Pseudomonas putida PP_3662 (Decarboxylase family protein)

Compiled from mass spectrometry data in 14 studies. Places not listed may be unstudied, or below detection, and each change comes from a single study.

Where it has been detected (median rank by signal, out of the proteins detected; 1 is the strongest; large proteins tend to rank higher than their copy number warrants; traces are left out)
  cultured cells — rank 320 of 2000 (14 studies, middle half 250 to 370)

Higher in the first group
  isoprenol vs no isoprenol, in Pseudomonas putida KT2440 strain HGL0640 cultured in M9 glucose medium: 1.8x (n=3)
  30 mM NaF vs no NaF in PP_3125 deletion, in Pseudomonas putida KT2440 cells in early exponential growth: 2.1x (n=3)
  0.2 mM NaF vs no NaF in crcB deletion, in Pseudomonas putida KT2440 cells in early exponential growth: 1.7x (n=3)

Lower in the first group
  gacA deletion vs parent strain, in engineered Pseudomonas putida KT2440 strain 2162 cells: 1.7x (n=4)